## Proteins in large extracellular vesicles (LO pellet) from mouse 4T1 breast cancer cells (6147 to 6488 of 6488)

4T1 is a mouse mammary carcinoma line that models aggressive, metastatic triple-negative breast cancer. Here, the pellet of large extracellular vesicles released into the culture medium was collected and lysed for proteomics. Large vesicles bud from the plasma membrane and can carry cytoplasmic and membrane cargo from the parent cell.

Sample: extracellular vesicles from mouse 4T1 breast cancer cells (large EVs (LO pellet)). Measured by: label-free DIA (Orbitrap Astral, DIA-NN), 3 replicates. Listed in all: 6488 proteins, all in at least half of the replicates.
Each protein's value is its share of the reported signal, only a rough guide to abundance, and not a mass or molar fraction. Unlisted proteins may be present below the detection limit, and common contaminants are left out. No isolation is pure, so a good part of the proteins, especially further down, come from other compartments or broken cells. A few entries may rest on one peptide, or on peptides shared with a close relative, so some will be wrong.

gene	accession	abundance (ppm)
Slc25a19	Q9DAM5	2.4
Alkbh7	Q9D6Z0	2.4
Qpctl	Q8BH73	2.4
Mrpl9	Q99N94	2.4
Lif	P09056	2.4
Pdpr	Q7TSQ8	2.4
Utp14a	Q640M1	2.4
Lcmt2	Q8BYR1	2.4
Fam193b	Q3U2K0	2.4
Suds3	Q8BR65	2.4
Smad5	P97454	2.4
Ckap2l	Q7TS74	2.4
Mpv17	P19258	2.3
Mrpl54	Q9CPW3	2.3
Ptprc	P06800	2.3
Ythdc2	B2RR83	2.3
Mrm1	Q99J25	2.3
Atpsckmt	Q9D1Z3	2.3
Cpn1	Q9JJN5	2.3
Edem2	Q8BJT9	2.3
Ankrd22	Q9D3J5	2.3
Stxbp6	Q8R3T5	2.3
Cfb	P04186	2.3
Ino80	Q6ZPV2	2.3
Sema7a	Q9QUR8	2.3
Map3k6	Q9WTR2	2.3
Evc	P57680	2.3
Nkap	Q9D0F4	2.3
Polg	P54099	2.3
Mrpl34	Q99N91	2.3
Gins2	Q9D600	2.3
Cdyl	Q9WTK2	2.2
Sphk2	Q9JIA7	2.2
Isca1	Q9D924	2.2
Rhbdd2	Q8VEK2	2.2
Srsf4	Q8VE97	2.2
B3galt4	Q9Z0F0	2.2
Mterf4	Q8BVN4	2.2
Mtfmt	Q9D799	2.2
Bcar3	Q9QZK2	2.2
Hspb1	P14602	2.2
Faap100	A2ACJ2	2.2
Vcpkmt	Q8C436	2.2
Rbx1	P62878	2.2
Sin3b	Q62141	2.2
Mbnl3	Q8R003	2.2
Naa11	Q3UX61	2.2
Nfic	P70255	2.2
Hira	Q61666	2.2
Mtrf1l	Q8BJU9	2.2
Tec	P24604	2.2
Ubap2	Q91VX2	2.2
Cd74	P04441	2.2
Rab7b	Q8VEA8	2.2
Bub1b	Q9Z1S0	2.1
Aldh4a1	Q8CHT0	2.1
Ppp4r3b	Q922R5	2.1
Fzr1	Q9R1K5	2.1
Coa6	Q8BGD8	2.1
Depdc1b	Q8BH88	2.1
Tbp	P29037	2.1
Mtfr1	Q99MB2	2.1
Cyth3	O08967	2.1
Cryab	P23927	2.1
Cd164	Q9R0L9	2.1
Ep400	Q8CHI8	2.1
Tmem175	Q9CXY1	2.1
Slc19a2	Q9EQN9	2.1
Parp2	O88554	2.1
Timp3	P39876	2.1
Txn2	P97493	2.1
Tulp3	O88413	2.1
Yap1	P46938	2.1
Gorasp1	Q91X51	2.1
Ubl5	Q9EPV8	2
Rubcn	Q80U62	2
Tspan5	P62080	2
Wrnip1	Q91XU0	2
Metap1d	Q9CPW9	2
Mto1	Q923Z3	2
Rgn	Q64374	2
Pigq	Q9QYT7	2
Nccrp1	G3X9C2	2
Morf4l1	P60762	2
Dync2li1	Q8K0T2	2
Dmap1	Q9JI44	2
Sgk3	Q9ERE3	2
Slc10a7	Q5PT53	2
Pgap2	Q3TQR0	2
Q8BN57	Q8BN57	2
Dnmt3a	O88508	2
Trmt2b	Q8BQJ6	2
Map4k2	Q61161	2
Castor2	Q8CAB8	2
Rassf8	Q8CJ96	2
Polb	Q8K409	2
Ensa	P60840	2
Khdc4	Q3TCX3	1.9
Tgfbr3	O88393	1.9
Pmepa1	Q9D7R2	1.9
Ift81	O35594	1.9
Nectin4	Q8R007	1.9
Polr3b	P59470	1.9
Riok1	Q922Q2	1.9
Pbld1	Q9DCG6	1.9
Bhmt	O35490	1.9
Col2a1	P28481	1.9
Imp4	Q8VHZ7	1.9
Pusl1	A2ADA5	1.9
Ints15	Q8BGA7	1.9
B3gnt7	Q8K0J2	1.9
Lmbr1l	Q9D1E5	1.9
Tmem150a	Q91WN2	1.9
Q0VG49	Q0VG49	1.9
Hbegf	Q06186	1.8
Mgme1	Q9CXC3	1.8
Crls1	Q80ZM8	1.8
Gtf3c5	Q8R2T8	1.8
Ccndbp1	Q3TVC7	1.8
Manea	Q6NXH2	1.8
Vps37d	Q810I0	1.8
Oxr1	Q4KMM3	1.8
Serpinb1b	Q8VHP7	1.8
Sacs	Q9JLC8	1.8
Ercc3	P49135	1.8
Col3a1	P08121	1.8
S100a1	P56565	1.8
Marchf6	Q6ZQ89	1.8
Gbp4	A4UUI3	1.8
Ccdc25	Q78PG9	1.8
Rtl9	Q32KG4	1.8
Cenpq	Q9CPQ5	1.8
Fzd3	Q61086	1.8
Fam174a	Q9D3L0	1.8
Mindy2	Q6PDI6	1.7
Wdr24	Q8CFJ9	1.7
Shroom4	Q1W617	1.7
Pkp1	P97350	1.7
Pycr1	Q922W5	1.7
Htr5b	P31387	1.7
Stxbp4	Q9WV89	1.7
Cox10	Q8CFY5	1.7
Pfn3	Q9DAD6	1.7
Wdr76	A6PWY4	1.7
Cblc	Q80XL1	1.7
Slc25a26	Q5U680	1.7
Ercc1	P07903	1.7
Mob3b	Q8VE04	1.7
Nsa2	Q9CR47	1.7
Mast3	Q3U214	1.7
Lpar2	Q9JL06	1.6
Ak6	Q8VCP8	1.6
Hps6	Q8BLY7	1.6
Atg4c	Q811C2	1.6
Ptrh1	Q8BW00	1.6
Mtrf1	Q8K126	1.6
Polr3e	Q9CZT4	1.6
Cdkn1b	P46414	1.6
Tab2	Q99K90	1.6
Them4	Q3UUI3	1.6
Cxcr3	O88410	1.6
Pik3ip1	Q7TMJ8	1.6
Clk4	O35493	1.6
Thbs4	Q9Z1T2	1.6
Fkbp7	O54998	1.6
Bpifc	Q8C186	1.6
Znrf1	Q91V17	1.6
Q8WUR0	Q8WUR0	1.6
Ddx24	Q9ESV0	1.5
Dnajc21	E9Q8D0	1.5
Odc1	P00860	1.5
Mrps18c	Q8R2L5	1.5
Dgcr2	P98154	1.5
Phf11	A6H5X4	1.5
Surf2	P09926	1.5
Pdss2	Q33DR3	1.5
Tcea3	P23881	1.5
Fgfr1	P16092	1.5
Usf1	Q61069	1.5
Polr1f	Q78WZ7	1.5
Usp30	Q3UN04	1.5
Q8C708	Q8C708	1.5
Gpatch8	A2A6A1	1.5
Bfar	Q8R079	1.5
Tlnrd1	Q9ERE8	1.5
Rtf2	Q99K95	1.5
Gpn1	Q8VCE2	1.5
Mrps25	Q9D125	1.5
Ift22	Q9DAI2	1.5
Aldh1a7	O35945	1.4
Pex26	Q8BGI5	1.4
Gjc1	P28229	1.4
Lyset	Q8BH26	1.4
Cnep1r1	Q3UJ81	1.4
Nsmaf	O35242	1.4
Alkbh1	P0CB42	1.4
Atf6	F6VAN0	1.4
Tmem14c	Q9CQN6	1.4
H2ac20	Q64523	1.4
Ociad2	Q9D8W7	1.4
Kcmf1	Q80UY2	1.4
Gdf11	Q9Z1W4	1.4
Csf1r	P09581	1.4
Ccdc90b	Q8C3X2	1.3
Mlf2	Q99KX1	1.3
Rbm42	Q91V81	1.3
Thap12	Q9CUX1	1.3
Mnat1	P51949	1.3
Spry2	Q9QXV8	1.3
Kifc3	O35231	1.3
Hprt1	P00493	1.3
Mylk	Q6PDN3	1.3
Sp1	O89090	1.3
Marchf8	Q9DBD2	1.3
Yeats2	Q3TUF7	1.3
Il6ra	P22272	1.3
Endog	O08600	1.3
Slc25a35	Q5SWT3	1.3
Wdr19	Q3UGF1	1.3
Ercc4	Q9QZD4	1.3
Pglyrp2	Q8VCS0	1.3
Pomk	Q3TUA9	1.3
Gprc5b	Q923Z0	1.3
Lingo3	Q6GQU6	1.2
Stard5	Q9EPQ7	1.2
Mettl15	Q9DCL4	1.2
Znf687	Q9D2D7	1.2
Tmem106c	Q80VP8	1.2
Ttf2	Q5NC05	1.2
Fbp2	P70695	1.2
Tmprss11b	Q14C59	1.2
Adgrl1	Q80TR1	1.2
Tgfb1	P04202	1.2
Reck	Q9Z0J1	1.2
Mtr	A6H5Y3	1.2
Rxylt1	Q8VDX6	1.2
Gpr180	Q8BPS4	1.1
Rbm19	Q8R3C6	1.1
Smc5	Q8CG46	1.1
Mtfp1	Q9CRB8	1.1
Psen2	Q61144	1.1
Tagln	P37804	1.1
Dnajc15	Q78YY6	1.1
Hps3	Q91VB4	1.1
Pdgfb	P31240	1.1
Calhm2	Q8VEC4	1.1
Srbd1	Q497V5	1.1
Hmgcr	Q01237	1.1
N4bp3	Q8C7U1	1.1
Selenos	Q9BCZ4	1.1
Mcur1	Q9CXD6	1.1
Sirt3	Q8R104	1.1
Bsdc1	Q80Y55	1.1
Alg1	Q921Q3	1.1
Fbxo38	Q8BMI0	1.1
Arrb1	Q8BWG8	1.1
Znf235	Q61116	1.1
Mrpl30	Q9D7N6	1.1
Crocc	Q8CJ40	1.1
Cmtm3	Q99LJ5	1
Arhgap29	Q8CGF1	1
Hhip	Q7TN16	1
Hpca	P84075	1
Stk17b	Q8BG48	1
Wnt7a	P24383	1
Ccrl2	O35457	1
Mob3a	Q8BSU7	1
Orc2	Q60862	1
Tmem268	Q8R239	1
Homer3	Q99JP6	0.99
Zc3h4	Q6ZPZ3	0.99
Chaf1a	Q9QWF0	0.99
Ints14	Q8R3P6	0.97
Psd3	Q2PFD7	0.97
Slc12a5	Q91V14	0.95
Ptma	P26350	0.95
Pnkd	Q69ZP3	0.94
Rrp1b	Q91YK2	0.93
Hirip3	Q8BLH7	0.9
Tasor	Q69ZR9	0.89
Wdr62	Q3U3T8	0.89
Ngrn	Q99KS2	0.89
Mcm3ap	Q9WUU9	0.89
Acyp2	P56375	0.87
Slc25a38	Q91XD8	0.87
Serpina3k	P07759	0.87
Esf1	Q3V1V3	0.86
Plbd1	Q8VCI0	0.86
Clcn2	Q9R0A1	0.85
Spon1	Q8VCC9	0.84
Zmym4	A2A791	0.83
Ldb1	P70662	0.83
Ska3	Q8C263	0.82
Arln	Q99M08	0.81
Kalrn	A2CG49	0.81
Setd1a	E9PYH6	0.79
Casp12	O08736	0.79
Irf2bp2	E9Q1P8	0.79
Smarcad1	Q04692	0.77
Lilrb4a	Q64281	0.77
Dram2	Q9CR48	0.76
Higd2a	Q9CQJ1	0.73
Fbxw2	Q60584	0.73
Plxnd1	Q3UH93	0.71
Dcbld1	Q9D4J3	0.71
Bcam	Q9R069	0.7
Men1	O88559	0.65
Tmem38b	Q9DAV9	0.64
Trub2	Q91WG3	0.63
Arrdc3	Q7TPQ9	0.62
Selenoo	Q9DBC0	0.62
Jag1	Q9QXX0	0.62
Ccdc69	Q3TCJ8	0.59
Fxyd3	Q61835	0.59
Cox17	P56394	0.59
Lpin1	Q91ZP3	0.57
Slc22a21	Q9WTN6	0.56
Mrm2	Q9CPY0	0.55
Eif4ebp1	Q60876	0.55
Oma1	Q9D8H7	0.53
Crebbp	P45481	0.52
Ndufv3	Q8BK30	0.47
Q8VE95	Q8VE95	0.47
Sh3bp5	Q9Z131	0.46
Wnt9a	Q8R5M2	0.42
Dnhd1	D3Z2X2	0.41
Mrpl33	Q9CQP0	0.4
Brd2	Q7JJ13	0.4
Pde5a	Q8CG03	0.38
Manbal	Q9D8X0	0.36
Srebf2	Q3U1N2	0.34
Chga	P26339	0.33
Ninj1	O70131	0.29
Nom1	Q3UFM5	0.28
Rab3a	P63011	0.26
Nid2	O88322	0.24
Galm	Q8K157	0.23
Cdk5rap1	Q8BTW8	0.2
Hrh1	P70174	0.19
Krtcap3	Q8K177	0.18
Timeless	Q9R1X4	0.17
Cwf19l2	Q8BG79	0.081